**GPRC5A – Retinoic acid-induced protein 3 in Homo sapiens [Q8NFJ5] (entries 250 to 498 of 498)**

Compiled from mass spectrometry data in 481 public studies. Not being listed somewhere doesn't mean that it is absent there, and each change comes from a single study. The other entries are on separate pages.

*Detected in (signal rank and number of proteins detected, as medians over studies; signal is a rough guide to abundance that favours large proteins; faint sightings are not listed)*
kidney tubular epithelial cells	no. 5500 of 9200 (1 study)
LM2 cells	no. 5100 of 7400 (1 study)
endothelial colony forming cells	no. 5700 of 8300 (1 study)
aortic endothelial cells	no. 5800 of 8600 (1 study)

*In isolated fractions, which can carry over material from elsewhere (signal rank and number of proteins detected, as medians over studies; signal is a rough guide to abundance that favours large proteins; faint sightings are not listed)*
lung, extracellular vesicles	no. 2 of 1800 (1 study)
amniotic fluid, extracellular vesicles	no. 29 of 3400 (3 studies, 5 to 130)
MCF10A cells, extracellular vesicles	no. 13 of 620 (3 studies, 6 to 86)
ARPE-19 cells, extracellular vesicles	no. 24 of 1700 (1 study)
nasal epithelial cells, mucus	no. 44 of 4000 (1 study)
ARPE-19 cells, early endosomes	no. 64 of 2600 (1 study)
A549 cells, early endosomes (Homo sapiens with Influenza A virus)	no. 130 of 7400 (1 study)
bronchial epithelial cells, mucus	no. 95 of 4000 (1 study)
ARPE-19 cells, late endosomes	no. 80 of 2400 (1 study)
PNT2 cells, membranes	no. 99 of 3000 (1 study)
A549 cells, late endosomes (Homo sapiens with Influenza A virus)	no. 160 of 7200 (1 study)
ascites, extracellular vesicles	no. 94 of 1500 (1 study)
PANC-1 cells, extracellular vesicles	no. 130 of 2500 (1 study)
SK-MEL-147 cells, extracellular vesicles	no. 67 of 500 (1 study)
U2OS cells, mitochondria-enriched membranes	no. 210 of 3900 (1 study)
brain microvascular endothelial cells, extracellular vesicles (Homo sapiens with Escherichia coli)	no. 120 of 1200 (1 study)
HUVEC, extracellular vesicles (Homo sapiens with Zika virus)	no. 96 of 660 (1 study)
bronchoalveolar lavage fluid, depleted of abundant proteins	no. 110 of 720 (1 study)
U2OS cells, mitochondrial membranes	no. 250 of 3600 (1 study)
brain microvascular endothelial cells, extracellular vesicles	no. 170 of 1500 (1 study)
MDA-MB-231 cells, extracellular vesicles	no. 180 of 1200 (7 studies, 61 to 280)
lung, soluble fraction	no. 260 of 2300 (1 study)
urine, extracellular vesicles	no. 250 of 1700 (7 studies, 21 to 720)
BxPC-3 cells, extracellular vesicles	no. 160 of 650 (1 study)
OVCAR-8 cells, cell surface	no. 230 of 1300 (1 study)
placental mesenchymal stromal cells, extracellular vesicles	no. 190 of 880 (1 study)
Caco-2 cells, membranes	no. 340 of 2600 (1 study)
PANC-1 cells, cell surface	no. 260 of 1400 (1 study)
mammary epithelial cells, ribosomes	no. 200 of 880 (1 study)
16HBE14o- cells, extracellular vesicles	no. 200 of 830 (1 study)
Caco-2 cells, extracellular vesicles	no. 300 of 1700 (1 study)
trophectoderm stem cells, extracellular vesicles	no. 360 of 2300 (1 study)
HCT116 cells, membranes	no. 510 of 3800 (1 study)
BxPC-3 cells, extracellular vesicles (Homo sapiens with Rattus norvegicus)	no. 260 of 960 (1 study)
U2OS cells, chromatin	no. 490 of 3100 (1 study)
SK-OV-3 cells, extracellular vesicles	no. 300 of 1200 (1 study)
PANC-1 cells, culture medium	no. 370 of 1600 (1 study)
MDA-MB-231 cells, membranes	no. 610 of 4300 (1 study)
A549 cells, nucleus	no. 360 of 1500 (1 study)
PC-3 cells, extracellular vesicles	no. 300 of 1000 (1 study)
SW480 cells, culture medium	no. 720 of 5100 (1 study)
lung, insoluble fraction	no. 380 of 1400 (1 study)
IMR-90 cells, insoluble fraction	no. 870 of 7300 (1 study)
foreskin fibroblasts, nucleus	no. 700 of 4500 (1 study)
pancreatic cancer cell lines, culture medium	no. 470 of 1800 (1 study)
NCI-H358 tumoroids, extracellular matrix extract	no. 600 of 2500 (1 study)
IMR-90 cells, soluble fraction	no. 1100 of 7100 (1 study)
COLO 205 cells, extracellular vesicles	no. 580 of 2100 (1 study)
LoVo cells, extracellular vesicles	no. 570 of 2000 (1 study)
LAPC-4 cells, extracellular vesicles	no. 970 of 5600 (1 study)
trophectoderm stem cells, nanovesicles	no. 590 of 2100 (1 study)
MRC-5 cells, membranes	no. 700 of 2800 (1 study)
16HBE14o- cells, microvesicles (Homo sapiens with Mycobacteroides abscessus)	no. 1000 of 4500 (1 study)
LS1034 cells, culture medium	no. 1200 of 5700 (1 study)
MDA-MB-231 cells, cytosol	no. 1100 of 4200 (1 study)
glioblastoma cells, mitochondria-associated membranes	no. 1900 of 7500 (1 study)

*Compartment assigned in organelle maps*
plasma membrane	U2OS cells
lysosome	SGBS preadipocytes

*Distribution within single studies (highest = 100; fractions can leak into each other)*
pleura cancer cell lines 100, pancreas cancer cell lines 61, large intestine cancer cell lines 37, biliary tract cancer cell lines 34, down to prostate cancer cell lines 3
BT-20 cells 100, SUM149PT cells 97, HCC38 cells 75, HCC1419 cells 52, down to MDA-MB-157 cells 24
SUM185PE cells 100, MDA-MB-231 cells 85, BT-549 cells 72, MDA-MB-468 cells 57, down to MDA-MB-453 cells 38
HT-29 cells 100, RKO cells 15, induced pluripotent stem cells 10
A375 cells 100, SK-MEL-1 cells 35, RPMI-7951 cells 14, G-361 cells 14, down to SK-MEL-3 cells 2
MCF7 cells extracellular vesicles 100, ZR-75 cells extracellular vesicles 39, MDA-MB-231 cells extracellular vesicles 17, MDA-MB-453 cells extracellular vesicles 6
SU.86.86 cells 100, KYSE-270 cells 18
PNT2 cells membranes 100, Caco-2 cells membranes 48
MKN cells 100, NUGC cells 47
fractions of trophectoderm stem cells: extracellular vesicles 100, nanovesicles 47, whole 21
CAL-33 cells 100, HEK293T cells 17, SK-N-AS cells 7, Jurkat cells 4
HCT116 cells 100, U2OS cells 82, RPE1 cells 58, HEK293T cells 8
HLE cells 100, HLF cells 60, PH5CH hepatocytes 35, SNU-182 cells 10, down to Hep3B cells 1
NCI-H2030 cells 100, MCF7 cells 50, BLM cells 47, A431 cells 45, down to LPS141 cells 14
Panc 10.05 cells 100, HPAC cells 76, AsPC-1 cells 66, SW1990 cells 43, down to PANC-1 cells 14
A549 cells 100, GAMG cells 39, MCF7 cells 29, U2OS cells 11, down to LNCaP cells 1
HLE cells 100, HLF cells 60, PH5CH cells 35, PH5CM-LTb1 cells 31, down to Hep3B cells 1
NCI-H1437 cells culture medium 100, NCI-H23 cells culture medium 31, NCI-H1975 cells culture medium 23
CaOV3 cells 100, IGROV1 cells 61, NIH:OVCAR-3 cells 35, SK-OV-3 cells 33, down to OVSAHO cells 16
fractions of DiFi cells: extracellular vesicles 100, heavy extracellular vesicles 24
MDA-MB-231 cells 100, BT-549 cells 43, MCF10A cells 1
fractions of MDA-MB-231 cells: small extracellular vesicles 100, motile vesicles 37, blebbisomes 22, large extracellular vesicles 18

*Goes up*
TYW2 knockout vs wild type, in human A375 melanoma cells: 2.5-fold (n=6)
CR-1-31-B (10 nM, 36 h) vs DMSO, in human A375 melanoma cells: 4-fold (n=4)
CR-1-31-B (10 nM, 36 h) vs DMSO, in BRAF-inhibitor-resistant human A375R melanoma cells selected with PLX4032: 1.6-fold (n=4)
BRAF-inhibitor-resistant A375R vs parental A375, both DMSO-treated, in BRAF-inhibitor-resistant human A375R melanoma cells selected with PLX4032 vs human A375 melanoma cells: 3-fold (n=4)
gefitinib (48 h) vs untreated, both with control siRNA, in human A431 epidermoid carcinoma cells: 1.4-fold (n=3)
about 26 weeks vs about 20 weeks of gestation, in albumin-depleted amniotic fluid from pregnant women: 1.3-fold (n=7)
about 31-33 weeks vs about 20 weeks of gestation, in albumin-depleted amniotic fluid from pregnant women: 1.6-fold (n=7)
term vs second trimester gestation, in extracellular vesicles isolated from human amniotic fluid: 16-fold (n=6)
Y-39983 ROCK inhibitor (1 µM, 48 h) vs vehicle control, in human ARPE-19 retinal pigment epithelial cells: 1.7-fold (n=3)
DZNep vs vehicle, mock-infected, in primary normal human bronchial epithelial cells (NHBE) grown in culture: 1.7-fold (n=6)
SARS-CoV infection vs mock, both vehicle-treated, in primary normal human bronchial epithelial cells (NHBE) grown in culture: 2.4-fold (n=6)
SARS-CoV-2 infection vs mock, both vehicle-treated, in primary normal human bronchial epithelial cells (NHBE) grown in culture: 3.9-fold (n=6)
BT-549 triple-negative breast cancer cells vs non-tumorigenic MCF-10A cells, in human BT-549 breast cancer cells vs human MCF-10A breast epithelial cells: 30-fold (n=9)
colorectal cancer tumor vs adjacent normal tissue, in colon tissue from colorectal cancer patients: 1.7-fold (n=45)
goblet cells vs stem cells, in goblet cells of human colon organoids grown in vitro vs stem cells of human colon organoids grown in vitro: 1.7-fold (n=3)
p62 knockdown vs control shRNA, in cultured human cancer cells carrying mutant p53 R273H: 1.5-fold (n=2)
p53 and p62 double knockdown vs control shRNA, in cultured human cancer cells carrying mutant p53 R273H: 1.5-fold (n=2)
embryoid body differentiation vs undifferentiated stem cells, in embryoid bodies differentiated from human HS980 embryonic stem cells vs human HS980 embryonic stem cells: 1.7-fold (n=3)
Q-VD-OPh vs DMSO vehicle, in normal human epidermal keratinocytes cultured from neonatal foreskin: 2.6-fold (n=3)
invasive carcinoma vs FOXJ1-negative epithelium, in laser-microdissected epithelial cells from human fallopian tube lesions and high-grade serous carcinoma: 3.2-fold (n=6)
5 µM FRB44 vs untreated, in patient-derived GNS166 glioma stem cells cultured as adherent neural stem cell cultures: 2.6-fold (n=4)
5 µM FRB56 vs untreated, in patient-derived GNS166 glioma stem cells cultured as adherent neural stem cell cultures: 2-fold (n=4)
gefitinib-resistant HCC827/GR vs parental HCC827, in human HCC827 lung adenocarcinoma cells: 3.4-fold (n=3)
auxin-induced UPF1 depletion (18 h) vs DMSO, in human HCT116 cells with auxin-inducible degron-tagged UPF1: 1.5-fold (n=5)
auxin-induced UPF1 depletion (24 h) vs DMSO, in human HCT116 cells with auxin-inducible degron-tagged UPF1: 1.8-fold (n=4)
COX6B1 knockout vs wild type, in human HEK293 cells: 2.1-fold (n=3)
ATP5F1B knockout vs wild type, in human HEK293 cells: 4-fold (n=3)
SDHA knockout vs control, in human HEK293 cells: 2.2-fold (n=3)
hypoxia (1% O2, 1 week) vs normoxia (21% O2), in human HEK293 wild-type cells: 2.8-fold (n=3)
ATPAF1, ATPAF2 and FMC1 triple knockout vs wild type, in mitoplasts from human HEK293 cells: 1.7-fold (n=2)
simvastatin (25 µM, 48 h) vs vehicle control, in human HepG2 cells: quantified only in simvastatin (n=3, technical repeats)
MG132 (from 2 h after infection) vs no MG132, in vaccinia virus infection at 12 h, in human HFFF-TERT fibroblasts: 1.9-fold (n=3)
Torin2 (24 h) vs DMSO, in human HMC3 microglial cells: 1.9-fold (n=3)
PHD2 and GSTP1 double knockout vs control, in human HT29 colorectal cancer cells: 2.3-fold (n=3)
ionizing radiation-induced senescence vs proliferating cells, in human hTERT RPE-1 retinal pigment epithelial cells: 3.4-fold (n=4)
DMAG-17 (3 days) vs untreated, in proliferative early-passage human IMR90 lung fibroblasts: 1.8-fold (n=3)
basal-out suspension culture vs Matrigel culture, both in differentiation medium for 6 days, in human jejunal enteroids derived from adult stem cells: 2.4-fold (n=4)
chronic BRAF-inhibitor resistant vs parental, both DMSO-treated, in human K029A melanoma cells: 35-fold (n=3)
pitavastatin (24 h) vs DMSO, in LacZ-expressing cells, in chronically BRAF-inhibitor adapted human K029A melanoma cells: 1.3-fold (n=3)
CL1-5 cell line vs CL1-0 cell line, in membrane proteins from human lung adenocarcinoma cell lines: quantified only in CL1-5 (n=3)
co-culture with MDA-MB-231 cells (24 h, Transwell) vs culture alone, in human MCF7 breast cancer cells: 1.4-fold (n=3)
ruxolitinib vs untreated, both in hypoxia (1% O2), in mitochondria isolated from human MCF-7 cells: 1.7-fold
STARD7 shRNA knockdown vs control shRNA, in human MCF7 breast cancer cells: 1.9-fold (n=3)
long-term estrogen-deprived (LTED) cells in their own estrogen-free medium vs parental cells in normal medium, in human MCF7 breast cancer cells: 4-fold (n=3)
long-term estrogen deprivation vs parental regular medium, in human MCF7 breast cancer cells: 2.1-fold (n=3)
palbociclib (7 days) vs DMSO, in serum-containing medium, in human MDA-MB-231 breast cancer cells: 2-fold (n=2)
palbociclib (7 days) vs DMSO, serum-free medium for the last 24 h, in human MDA-MB-231 breast cancer cells: 1.7-fold (n=3)
palbociclib (7 days) vs DMSO, in serum-free culture medium of human MDA-MB-231 breast cancer cells: 1.5-fold (n=3)
MDA-MB-231 triple-negative breast cancer cells vs non-tumorigenic MCF-10A cells, in human MDA-MB-231 breast cancer cells vs human MCF-10A breast epithelial cells: 73-fold (n=9)
wheldone (1 µM, 24 h) vs DMSO, in human OVCAR3 ovarian cancer cells: 1.7-fold (n=3)
RMC-7977 (168 h) vs DMSO, in human PANC-1 pancreatic cancer cells: 2.1-fold (n=3)
pancreatic ductal adenocarcinoma vs normal, in formalin-fixed paraffin-embedded pancreas tissue from people: quantified only in ductal adenocarcinoma (n=9)
500 nM brequinar (7 days) vs DMSO, in human PaTu-8902 pancreatic cancer cells: 1.7-fold (n=3)
5 uM brequinar (7 days) vs DMSO, in human PaTu-8902 pancreatic cancer cells: 2.7-fold (n=3)
long-term zinc treatment vs untreated, in human PC-3 prostate cancer cells: 4.1-fold (n=3)
12 h after enzymatic dissociation vs undissociated monolayer, in human induced pluripotent stem cell-derived retinal pigment epithelium monolayers: 1.6-fold (n=3)
48 h after enzymatic dissociation vs undissociated monolayer, in human induced pluripotent stem cell-derived retinal pigment epithelium monolayers: 1.6-fold (n=3)
palbociclib 6 days vs 2 days, in human RPE1 cells arrested in G1 with palbociclib: 1.4-fold (n=3)
palbociclib alone (enlarged) vs palbociclib plus Torin1 for 6 days, in human RPE1 cells arrested in G1 with palbociclib: 1.8-fold (n=3)
enlarged cells vs contact-inhibited cells, both in palbociclib for 6 days, in human RPE1 cells arrested in G1 with palbociclib: 1.9-fold (n=3)
differentiation for 10 days vs undifferentiated, wild type, in human SH-SY5Y neuroblastoma cells: quantified only in WT differentiated 10 (n=3)
hypoxia vs normoxia, both at pH 7.4, in human SW1222 colorectal cancer cells: 4.5-fold (n=3)
hypoxia vs normoxia, both at pH 6.4, in human SW1222 colorectal cancer cells: 7.6-fold (n=3)
acidic pH 6.4 vs pH 7.4, both in hypoxia, in human SW1222 colorectal cancer cells: 3.7-fold (n=3)
SW620 vs SW480 cells, in human SW620 colorectal adenocarcinoma cells vs human SW480 colorectal adenocarcinoma cells: 1.6-fold (n=3)
BAP1 overexpression vs control, after syncytiotrophoblast differentiation, in syncytiotrophoblasts differentiated in culture from human trophoblast stem cells: 2.7-fold (n=3)
chloroquine vs untreated, in small extracellular vesicles from human triple-negative breast cancer cells: 1.7-fold (n=3)
2% DMSO vs N2B27 medium without DMSO, in human naive pluripotent stem cells differentiated in 2D culture toward trophectoderm: 3.4-fold
olaparib vs DMSO, both ARH3 knockout with 90 min H2O2, in chromatin fraction of human U2OS ARH3 knockout cells: 1.6-fold (n=4)

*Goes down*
22Rv1 prostate cancer cells vs benign RWPE-1 cells, both in MEM, in human 22Rv1 prostate cancer cells vs human RWPE-1 benign prostate epithelial cells: quantified only in RWPE-1 MEM (n=3)
vemurafenib (24 h) vs untreated, in human A375 melanoma cells: 1.6-fold (n=3)
PRDX6 knockdown vs control siRNA, in human A549 lung carcinoma cells: 1.5-fold (n=3)
PRDX6 knockdown vs control siRNA, both with 4 Gy ionizing radiation, in human A549 lung carcinoma cells: 1.5-fold (n=3)
LPS (24 h) vs untreated, in differentiated polarized monolayers of human ARPE-19 cells: 1.4-fold (n=3)
adipogenic differentiation (14 days) vs undifferentiated, in human bone marrow-derived mesenchymal stromal cells expanded in culture: quantified only in MSC (n=5)
CSC-enriched spheroids in serum-free 3D culture vs adherent parental cells in serum-containing medium, in human HCT116 colorectal cancer cells: 3.1-fold (n=3)
MARCHF6 knockout vs non-targeting control, in human HEK293T cells: 1.5-fold (n=3)
RSL3 vs vehicle (DMSO), in human HT-1080 fibrosarcoma cells: 1.5-fold (n=3)
25 µM mitragynine (24 h) vs DMSO vehicle, in human HT-29 colorectal adenocarcinoma cells: 2.5-fold (n=5)
replicative senescent vs proliferative, in NP-40-soluble fraction of human IMR90 lung fibroblasts: 1.6-fold (n=4)
replicative senescence vs proliferative cells, in human IMR90 lung fibroblasts: 1.6-fold (n=4)
replicative senescence vs proliferative, in human IMR90 lung fibroblasts: 1.5-fold (n=4)
replicative senescence vs proliferative, both treated with 8 uM Bortezomib for 4 h, in human IMR90 lung fibroblasts: 1.5-fold (n=4)
passage 0 vs day 17 of differentiation, in human induced pluripotent stem cells differentiated into keratinocytes in culture: 7.7-fold (n=5)
LNCaP prostate cancer cells vs benign RWPE-1 cells, both in MEM, in human LNCaP prostate cancer cells vs human RWPE-1 benign prostate epithelial cells: quantified only in RWPE-1 MEM (n=3)
idiopathic pulmonary fibrosis vs control, in lung tissue biopsies from adult patients: 2.6-fold (n=11)
lung tumor vs normal tumor-adjacent tissue, in lung tissue of non-small cell lung cancer patients: 5.7-fold (n=25)
squamous cell carcinoma vs adenocarcinoma, in early-stage non-small cell lung cancer tumours: 1.6-fold (n=32)
large cell carcinoma vs adenocarcinoma, in early-stage non-small cell lung cancer tumours: 1.4-fold (n=22)
large cell neuroendocrine carcinoma vs adenocarcinoma, in early-stage non-small cell lung cancer tumours: 1.7-fold (n=10)
squamous cell carcinoma vs adenocarcinoma, in primary non-small cell lung tumours from patients: 2.6-fold (n=24)
TGF-β1 (10 days) vs untreated, in human MCF10A cells: 1.4-fold (n=2)
co-culture with neural progenitor cells vs spheroids alone, in human MCF-7 breast cancer cells FACS-sorted from 3D spheroids: 1.9-fold (n=4)
3T3-L1A-derived extracellular vesicles (2 µg/ml, 48 h) vs untreated, in human MCF-7 breast cancer cells: 2.4-fold (n=9)
radioresistant vs parental (radiosensitive), in human MDA-MB-231 triple-negative breast cancer cells: 2.5-fold (n=3)
MMP15 siRNA vs control siRNA, in conditioned medium of human MIA PaCa-2 cells: 1.6-fold (n=3)
5 uM brequinar (24 h) vs DMSO, in human PaTu-8902 pancreatic cancer cells: 1.5-fold (n=3)
PC3 prostate cancer cells vs benign RWPE-1 cells, both in MEM, in human PC3 prostate cancer cells vs human RWPE-1 benign prostate epithelial cells: 6.7-fold (n=3)
KSFM vs MEM culture medium in RWPE-1 cells, in human RWPE-1 benign prostate epithelial cells: 5.6-fold (n=3)
CPSF6 knockdown vs non-silencing control, both at 37 °C, in human U-2 OS osteosarcoma cells: 1.6-fold (n=4)
CPSF6 knockdown vs non-silencing control, both at 39 °C, in human U-2 OS osteosarcoma cells: 1.8-fold (n=4)
recipients 4 weeks after transplantation vs donors before transplantation, in urine of people in living kidney transplantation: 2.3-fold (n=23)

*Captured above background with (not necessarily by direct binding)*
UV-crosslinked biotinylated lipid pull-down (heavy channel) vs non-irradiated control, in lipid pull-downs from human A549 cells fed with photoactivatable clickable sphingosine: 2-fold (n=3)
KRAS G12C PhastID pull-down vs no-bait control, in PhastID proximity-labeling streptavidin pull-downs from human A549 cells: 21-fold (n=3)
KRAS G12D PhastID pull-down vs no-bait control, in PhastID proximity-labeling streptavidin pull-downs from human A549 cells: 26-fold (n=3)
KRAS G12V PhastID pull-down vs no-bait control, in PhastID proximity-labeling streptavidin pull-downs from human A549 cells: 5.9-fold (n=3)
CD9-TurboID vs cytosolic TurboID, 30 min biotin, in streptavidin pull-downs of biotinylated proteins from CD9-knockout human A549 lung epithelial cells: 67-fold (n=3)
CD9-TurboID vs cytosolic TurboID, 60 min biotin, in streptavidin pull-downs of biotinylated proteins from CD9-knockout human A549 lung epithelial cells: 60-fold (n=3)
CD9-TurboID vs cytosolic TurboID, 240 min biotin, in streptavidin pull-downs of biotinylated proteins from CD9-knockout human A549 lung epithelial cells: 83-fold (n=3)
MyrPalm-BirA* with biotin vs non-targeted BirA*, in streptavidin pull-downs from human cells expressing MyrPalm-BirA* vs streptavidin pull-downs from human cells expressing BirA*: quantified only in MyrPalm plus biotin (n=3)
biotin vs no biotin in MyrPalm-BirA* cells, in streptavidin pull-downs from sucrose-gradient fractions of human cells expressing MyrPalm-BirA*: quantified only in MyrPalm plus biotin (n=3)
MyrPalm-BirA* with biotin vs non-targeted BirA*, in streptavidin pull-downs from sucrose-gradient fractions of human cells expressing MyrPalm-BirA* vs streptavidin pull-downs from sucrose-gradient fractions of human cells expressing BirA*: quantified only in MyrPalm plus biotin (n=2)
Sid bait pull-down vs resin without bait, untreated cells, in Sid-bait resin pull-downs from human cultured cells: quantified only in untreated, Sid (n=3)
Sid bait pull-down vs resin without bait, monensin-treated cells, in Sid-bait resin pull-downs from human cultured cells: quantified only in monensin, Sid (n=3)
45S rRNA FISH+ labeling vs control, in streptavidin pull-downs of biotinylated proteins from fixed human cultured cells: quantified only in 45S rRNA FISH+ (n=3)
CD47 pull-down vs control vector, in anti-HA pull-downs from human glioblastoma cells: quantified only in CD47 full length (n=3)
FLAG-TAZ S89A pull-down vs GFP control pull-down, in anti-FLAG pull-downs from human umbilical vein endothelial cells (HUVECs) transduced with adenovirus: 4.5-fold (n=3)
GFP-TSPN6 pull-down vs GFP alone, in anti-GFP pull-downs from human MCF-7 cells overexpressing GFP-tagged proteins vs anti-GFP pull-downs from human MCF-7 cells overexpressing GFP: 9-fold (n=4)
Ac4GalNAz-labelled pull-down vs vehicle (DMSO) pull-down, in streptavidin pull-downs of newly synthesized extracellular matrix proteins from human NCI-H358 lung carcinoma cell tumoroids: 4.2-fold (n=4)
673A-Ald probe pull-down vs DMSO no-probe control, in streptavidin pull-downs from human cells with doxycycline-induced NRAS Q61R expression after 14 days of senescence induction: 2.7-fold (n=4)
673A-MA probe pull-down vs DMSO no-probe control, in streptavidin pull-downs from human cells with doxycycline-induced NRAS Q61R expression after 14 days of senescence induction: 7.8-fold (n=4)
ZDHHC20(Y181G) vs wild-type ZDHHC20, both labelled with 18-Bz probe, in probe-labelled, click-enriched proteins from human PANC-1 cells overexpressing ZDHHC20: 2.9-fold (n=4)
BirA*-KRasG12V pull-down vs BirA* alone, cells on plastic dishes, in streptavidin pull-downs from a human pancreatic cell line (KP4, Suit-2 or h6c7) expressing BirA* constructs: quantified only in KRas plastic (n=3)
LAMTOR1-GFP pull-down vs GFP alone, in USP32 wild-type cells, in GFP-Trap pull-downs from transfected human RPE-1 cells: 4.8-fold (n=3)
endocytosed biotinylated capture vs control capture, normoxia, in streptavidin pull-downs from human U87MG glioma cells: quantified only in Endocytosed normoxia (n=3)
endocytosed biotinylated capture vs control capture, hypoxia, in streptavidin pull-downs from human U87MG glioma cells: quantified only in Endocytosed hypoxia (n=3)

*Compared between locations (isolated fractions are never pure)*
P1 subpopulation vs unfractionated bulk sEVs, in Homo sapiens cardiac progenitor cells extracellular vesicles: 1.8-fold higher (n=4)
non-vesicular fraction vs small EVs, in conditioned medium of human DiFi colorectal cancer cells grown in a 3D hollow-fiber bioreactor: quantified only in Small EVs (n=4)
fibroblastic foci vs IPF alveoli, in laser-capture microdissected formalin-fixed lung tissue from humans: 14-fold lower (n=12)
nuclear vs cytoplasmic fraction, mock-infected, in Homo sapiens foreskin fibroblasts: 19-fold higher (n=3)
HCT116 vs HCT15 cells, both with BSA vehicle, in Homo sapiens: 9.4-fold higher (n=6)
HLE cells vs PH5CH hepatocytes, in Homo sapiens: 2.2-fold higher (n=3)
HT-29 cells vs iPSCs, in Homo sapiens: 9.5-fold higher (n=3)
blood vessels vs alveoli, in laser-microdissected formalin-fixed paraffin-embedded lung sections from people with idiopathic pulmonary fibrosis: 9.5-fold lower (n=3)
MDA-MB-231 exosomes vs MCF7 exosomes, in Homo sapiens extracellular vesicles: 5.7-fold lower (n=4)
MoVes vs small EVs, in extracellular vesicles from human MDA-MB-231 breast cancer cells: 2.6-fold lower (n=3)
MDA-MB-453 exosomes vs MCF7 exosomes, in Homo sapiens extracellular vesicles: 15-fold lower (n=4)
extracellular vesicle fraction vs soluble factor fraction, in serum-free conditioned medium of human MRC5 lung fibroblasts: 15-fold higher (n=5)
stroma vs tumor epithelium, in Homo sapiens: 5.9-fold lower (n=15)
SCC-25 cells vs HSC-6 cells, in Homo sapiens: 5.6-fold lower (n=3)
small extracellular vesicles vs cell lysate, in human SW620 colorectal cancer cells: quantified only in SW620 sEV (n=3)
extruded nanovesicles vs whole cell lysate, in Homo sapiens trophectoderm stem cells: 1.9-fold higher (n=5)
extracellular vesicles vs whole cell lysate, in Homo sapiens trophectoderm stem cells: 5.1-fold higher (n=6)

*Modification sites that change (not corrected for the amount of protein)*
K285 ubiquitination (GlyGly-Lys) (Q8NFJ5): SARS-CoV-2 infection (24 h) vs mock, in human A549-ACE2 cells: quantified only in SARS-CoV-2 24 h (n=4)
K291 ubiquitination (GlyGly-Lys) (Q8NFJ5): SARS-CoV-2 infection (24 h) vs mock, in human A549-ACE2 cells: quantified only in SARS-CoV-2 24 h (n=4)
S292 phosphorylation (Q8NFJ5): MRTX1257 (72 h) vs DMSO, in human NCI-H358 lung cancer cells: 3.1-fold higher (n=4)
S292 phosphorylation (Q8NFJ5): cisplatin for 24 h vs untreated, V5-CT45 cells, in human OVCAR5 ovarian cancer cells: 3.1-fold lower (n=4)
S301 phosphorylation (Q8NFJ5): MRTX1257 (72 h) vs DMSO, in human NCI-H358 lung cancer cells: 1.8-fold higher (n=4)
S301 phosphorylation (Q8NFJ5): cisplatin for 24 h vs untreated, V5 control cells, in human OVCAR5 ovarian cancer cells: 1.9-fold lower (n=4)
S301 phosphorylation (Q8NFJ5): cisplatin for 24 h vs untreated, V5-CT45 cells, in human OVCAR5 ovarian cancer cells: 2.1-fold lower (n=4)
S301 phosphorylation (Q8NFJ5): MRTX1257 (72 h) vs DMSO, in human SW837 colorectal cancer cells: 1.4-fold lower (n=4)
S336 phosphorylation (Q8NFJ5): vvDD-IL2 vaccinia virus infection vs mock, in human PANC-1 pancreatic carcinoma cells: 1.9-fold higher (n=4)
S345 phosphorylation (Q8NFJ5): 10% serum (10 min) vs untreated, in human cardiac myocytes (HCM) in culture: 81-fold lower (n=4)
S345 phosphorylation (Q8NFJ5): MRTX1257 (72 h) vs DMSO, in human NCI-H358 lung cancer cells: 2.1-fold higher (n=4)
S345 phosphorylation (Q8NFJ5): cisplatin for 24 h vs untreated, V5 control cells, in human OVCAR5 ovarian cancer cells: quantified only in V5 untreated (n=4)
S345 phosphorylation (Q8NFJ5): cisplatin for 24 h vs untreated, V5-CT45 cells, in human OVCAR5 ovarian cancer cells: quantified only in CT45 untreated (n=4)
T306 phosphorylation (Q8NFJ5): MRTX1257 (72 h) vs DMSO, in human NCI-H358 lung cancer cells: 1.7-fold higher (n=4)
T306 phosphorylation (Q8NFJ5): MRTX1257 (72 h) vs DMSO, in human SW837 colorectal cancer cells: 1.5-fold lower (n=4)
Y293 phosphorylation (Q8NFJ5): Src expression vs mock, in human SW620 colon cancer cells transduced with retroviral vectors: 73-fold higher (n=2)
Y300 phosphorylation (Q8NFJ5): Src expression vs mock, in human SW620 colon cancer cells transduced with retroviral vectors: 14-fold higher (n=2)
Y347 phosphorylation (Q8NFJ5): MRTX1257 (72 h) vs DMSO, in human NCI-H358 lung cancer cells: 3-fold higher (n=4)
Y347 phosphorylation (Q8NFJ5): vvDD-IL2 vaccinia virus infection vs mock, in human PANC-1 pancreatic carcinoma cells: 1.8-fold higher (n=4)
Y347 phosphotyrosine (Q8NFJ5): ETC-159 (56 h) vs vehicle, in orthotopic xenograft tumours of human HPAF-II pancreatic cancer cells in NSG mice: 1.6-fold higher (n=5)
Y350 phosphorylation (Q8NFJ5): Src expression vs mock, in human SW620 colon cancer cells transduced with retroviral vectors: 38-fold higher (n=2)
Y350 phosphotyrosine (Q8NFJ5): ETC-159 (56 h) vs vehicle, in orthotopic xenograft tumours of human HPAF-II pancreatic cancer cells in NSG mice: 2.3-fold higher (n=5)